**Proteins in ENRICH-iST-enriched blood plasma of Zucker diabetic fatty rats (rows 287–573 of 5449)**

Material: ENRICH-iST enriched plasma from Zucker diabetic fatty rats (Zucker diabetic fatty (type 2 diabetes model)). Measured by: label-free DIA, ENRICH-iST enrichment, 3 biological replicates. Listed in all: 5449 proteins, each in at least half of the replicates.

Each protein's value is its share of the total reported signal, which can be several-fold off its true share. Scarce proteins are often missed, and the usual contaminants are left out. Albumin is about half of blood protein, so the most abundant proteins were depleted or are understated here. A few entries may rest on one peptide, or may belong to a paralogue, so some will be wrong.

287. Septin7 | 310 ppm
288. Tgfbi | 310 ppm
289. Rab27a | 310 ppm
290. Serpina10 | 310 ppm
291. Pon1 | 310 ppm
292. Pls1 | 310 ppm
293. Snx3 | 300 ppm
294. F13a1 | 300 ppm
295. Sptan1 | 300 ppm
296. Gnai2 | 300 ppm
297. Pip4k2a | 300 ppm
298. Napa | 300 ppm
299. Kras | 300 ppm
300. Lcat | 300 ppm
301. Itga6 | 300 ppm
302. Actb/Actg1 | 300 ppm
303. Tbcb | 300 ppm
304. Arf5 | 290 ppm
305. Lamp1 | 290 ppm
306. Pglyrp2 | 290 ppm
307. Pdlim5 | 290 ppm
308. Uqcrc1 | 290 ppm
309. Esyt1 | 290 ppm
310. Erp29 | 290 ppm
311. Fbln1 | 290 ppm
312. Sar1b | 290 ppm
313. Orm1 | 290 ppm
314. Lrg1 | 290 ppm
315. Sod2 | 290 ppm
316. C4b | 280 ppm
317. Ppia | 280 ppm
318. Csk | 280 ppm
319. Rasa3 | 280 ppm
320. ENSRNOG00000065690 | 280 ppm
321. Hsp90b1 | 280 ppm
322. Emp3 | 280 ppm
323. Msn | 280 ppm
324. Cotl1 | 280 ppm
325. Eif4a2 | 280 ppm
326. Col1a2 | 270 ppm
327. Ccs | 270 ppm
328. Btk | 270 ppm
329. Capza1 | 270 ppm
330. Tcn2 | 270 ppm
331. ENSRNOG00000064086 | 270 ppm
332. Ghr | 270 ppm
333. Mt-co2 | 270 ppm
334. Pak2 | 270 ppm
335. ENSRNOG00000064181 | 260 ppm
336. Ssr1 | 260 ppm
337. Gnaq | 260 ppm
338. Mbl1 | 260 ppm
339. Cs | 260 ppm
340. Tapbp | 260 ppm
341. Ctla2a | 260 ppm
342. Fgl1 | 260 ppm
343. Tecr | 260 ppm
344. Pdia4 | 260 ppm
345. Gp9 | 260 ppm
346. Apoa5 | 250 ppm
347. Eif2s1 | 250 ppm
348. Rhog | 250 ppm
349. Pros1 | 250 ppm
350. Tmx1 | 250 ppm
351. Cd93 | 250 ppm
352. Crk | 250 ppm
353. Septin11 | 250 ppm
354. Prdx3 | 250 ppm
355. ENSRNOG00000065040 | 250 ppm
356. Nck2 | 250 ppm
357. ENSRNOG00000063148 | 250 ppm
358. Stip1 | 250 ppm
359. Clta | 250 ppm
360. ENSRNOG00000066380 | 240 ppm
361. Lamp2 | 240 ppm
362. Capn2 | 240 ppm
363. ENSRNOG00000062392 | 240 ppm
364. Irag1 | 240 ppm
365. Tmed9 | 240 ppm
366. Cltc | 240 ppm
367. Phb1 | 240 ppm
368. Add3 | 240 ppm
369. Slc25a3 | 240 ppm
370. Was | 240 ppm
371. Lman2 | 240 ppm
372. Cox7a2 | 240 ppm
373. Cdv3 | 240 ppm
374. Hsp90ab1 | 230 ppm
375. Aco2 | 230 ppm
376. Ran | 230 ppm
377. Specc1 | 230 ppm
378. Endod1 | 230 ppm
379. Tnik | 230 ppm
380. Ywhaq | 230 ppm
381. Oxsr1 | 230 ppm
382. Gnaz | 230 ppm
383. Dennd10 | 230 ppm
384. Prdx4 | 230 ppm
385. Stk24 | 230 ppm
386. Clip2 | 230 ppm
387. Actn1 | 230 ppm
388. Erbin | 230 ppm
389. Ppp1r3d | 230 ppm
390. Spp2 | 230 ppm
391. Plekha2 | 230 ppm
392. Pacs1 | 230 ppm
393. Map2k1 | 230 ppm
394. Twf1 | 230 ppm
395. S100a6 | 220 ppm
396. Aldh2 | 220 ppm
397. Mapk1 | 220 ppm
398. Strn | 220 ppm
399. Lgals3bp | 220 ppm
400. Pcsk9 | 220 ppm
401. Mdh1 | 220 ppm
402. Serpine2 | 220 ppm
403. Rgs18 | 220 ppm
404. Etf1 | 220 ppm
405. C4bpa | 220 ppm
406. Stx11 | 210 ppm
407. Snap29 | 210 ppm
408. ENSRNOG00000070816 | 210 ppm
409. Vta1 | 210 ppm
410. Slmap | 210 ppm
411. Capzb | 210 ppm
412. F7 | 210 ppm
413. Lrrc59 | 210 ppm
414. Ist1 | 210 ppm
415. Ap3s1 | 210 ppm
416. Atp2a2 | 210 ppm
417. Rnase4 | 210 ppm
418. Taok3 | 210 ppm
419. LOC100361907 | 210 ppm
420. Ckb | 210 ppm
421. Ube2m | 200 ppm
422. Tpm1 | 200 ppm
423. Wipf1 | 200 ppm
424. Ehd3 | 200 ppm
425. Anxa11 | 200 ppm
426. Tes | 200 ppm
427. Atp5pd | 200 ppm
428. ENSRNOG00000065564 | 200 ppm
429. Chmp4b | 200 ppm
430. Rab8b | 200 ppm
431. Prdx5 | 200 ppm
432. RGD1564696 | 200 ppm
433. Cavin1 | 200 ppm
434. F13b | 200 ppm
435. Eef2 | 200 ppm
436. Igh-6-ps1 | 200 ppm
437. Itgb2 | 200 ppm
438. ENSRNOG00000071049 | 200 ppm
439. Actr2 | 200 ppm
440. Etfb | 190 ppm
441. Daam1 | 190 ppm
442. Fkbp2 | 190 ppm
443. Lims1 | 190 ppm
444. Stxbp2 | 190 ppm
445. Ca2 | 190 ppm
446. Parvb | 190 ppm
447. Gipc1 | 190 ppm
448. Cfhr4 | 190 ppm
449. Nme1 | 190 ppm
450. Rheb | 190 ppm
451. Cd44 | 190 ppm
452. Pla1a | 190 ppm
453. Pa2g4 | 190 ppm
454. Gng5 | 190 ppm
455. Cracd | 190 ppm
456. Dbnl | 190 ppm
457. Gpx1 | 190 ppm
458. Rpn1 | 190 ppm
459. Vdac1 | 190 ppm
460. Calu | 180 ppm
461. C1s | 180 ppm
462. Hck | 180 ppm
463. Sacm1l | 180 ppm
464. Prdx2 | 180 ppm
465. Pcmt1 | 180 ppm
466. Fnbp1l | 180 ppm
467. Pde5a | 180 ppm
468. Atp5mg | 180 ppm
469. C4bpb | 180 ppm
470. Actr3 | 180 ppm
471. Fhl1 | 170 ppm
472. Sptbn1 | 170 ppm
473. Slc25a24 | 170 ppm
474. Rbpms2 | 170 ppm
475. P02761, Major urinary protein | 170 ppm
476. Ly6g6f | 170 ppm
477. Rtn3 | 170 ppm
478. Hnrnpk | 170 ppm
479. Snd1 | 170 ppm
480. Arhgap1 | 170 ppm
481. Syk | 170 ppm
482. Lpcat3 | 170 ppm
483. Dlgap4 | 170 ppm
484. Col6a1 | 170 ppm
485. Serpina11 | 170 ppm
486. Syncrip | 170 ppm
487. Eif3e | 170 ppm
488. Glud1 | 170 ppm
489. Ctsb | 170 ppm
490. Hsd17b10 | 170 ppm
491. Qsox1 | 170 ppm
492. Pdhb | 170 ppm
493. Slain2 | 170 ppm
494. Pdcd10 | 160 ppm
495. Abracl | 160 ppm
496. Cox7c | 160 ppm
497. Ptprc | 160 ppm
498. Sfn | 160 ppm
499. Itpr1 | 160 ppm
500. Chmp2a | 160 ppm
501. Tkt | 160 ppm
502. Masp2 | 160 ppm
503. Emilin1 | 160 ppm
504. G6pdx | 160 ppm
505. Galnt2 | 160 ppm
506. Nceh1 | 160 ppm
507. Coro1c | 160 ppm
508. Sri | 160 ppm
509. Cd84 | 160 ppm
510. Arrb2 | 160 ppm
511. C1qc | 160 ppm
512. Diaph1 | 160 ppm
513. Pcolce | 160 ppm
514. Ralb | 160 ppm
515. Ywhag | 160 ppm
516. Sod3 | 160 ppm
517. Crkl | 160 ppm
518. P4hb | 160 ppm
519. Cd47 | 150 ppm
520. Nudt5 | 150 ppm
521. Mif | 150 ppm
522. Mtmr7 | 150 ppm
523. Clec1b | 150 ppm
524. Rab6a | 150 ppm
525. Papln | 150 ppm
526. Hnrnpr | 150 ppm
527. Ogdh | 150 ppm
528. Hpcal1 | 150 ppm
529. Thy1 | 150 ppm
530. Hadha | 150 ppm
531. Col3a1 | 150 ppm
532. Rab2a | 150 ppm
533. Inf2 | 150 ppm
534. RT1-CE1 | 150 ppm
535. Idh3a | 150 ppm
536. Unc13d | 150 ppm
537. ENSRNOG00000064806 | 150 ppm
538. Habp2 | 150 ppm
539. Ckap5 | 150 ppm
540. AABR07061001.1 | 150 ppm
541. Ssr4 | 150 ppm
542. Psap | 150 ppm
543. Pgrmc1 | 150 ppm
544. ENSRNOG00000063659 | 150 ppm
545. Ppa1 | 150 ppm
546. Utrn | 140 ppm
547. Sorbs3 | 140 ppm
548. Ano6 | 140 ppm
549. Pls3 | 140 ppm
550. Pdcd6ip | 140 ppm
551. Npy | 140 ppm
552. Ptbp1 | 140 ppm
553. Angptl3 | 140 ppm
554. Acaa2 | 140 ppm
555. Pttg1ip | 140 ppm
556. Aldh9a1 | 140 ppm
557. Sntb1 | 140 ppm
558. Eif1 | 140 ppm
559. Ahsa1 | 140 ppm
560. Eif3h | 140 ppm
561. Cr1l | 140 ppm
562. Arhgap18 | 140 ppm
563. Pcbp2 | 140 ppm
564. P11517, Hemoglobin subunit beta-2 | 140 ppm
565. Ube2l3 | 140 ppm
566. Arpc5 | 140 ppm
567. Acat1 | 140 ppm
568. Prkar1a | 140 ppm
569. Ppp2r1a | 140 ppm
570. Col18a1 | 140 ppm
571. Lyz1 | 140 ppm
572. Pabpc1 | 140 ppm
573. Hspa9 | 130 ppm